mglB, D-galactose-binding periplasmic protein precursor in Salmonella enterica

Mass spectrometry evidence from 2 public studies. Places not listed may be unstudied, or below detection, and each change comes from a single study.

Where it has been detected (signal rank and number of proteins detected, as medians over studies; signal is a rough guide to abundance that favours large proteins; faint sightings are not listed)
* cultured cells  no. 180 of 1600 (2 studies, 10 to 350)

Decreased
* 1 mM indole vs mock, in Salmonella enterica serovar Typhimurium SL1344 cultures grown in LB 0.3 M NaCl for 4 h: 1.4x (n=4)
* 1 mM 3-methylindole vs mock, in Salmonella enterica serovar Typhimurium SL1344 cultures grown in LB 0.3 M NaCl for 4 h: 1.4x (n=4)
* 1 mM 6-methylindole vs mock, in Salmonella enterica serovar Typhimurium SL1344 cultures grown in LB 0.3 M NaCl for 4 h: 1.6x (n=4)
* 1 mM 7-methylindole vs mock, in Salmonella enterica serovar Typhimurium SL1344 cultures grown in LB 0.3 M NaCl for 4 h: 1.6x (n=4)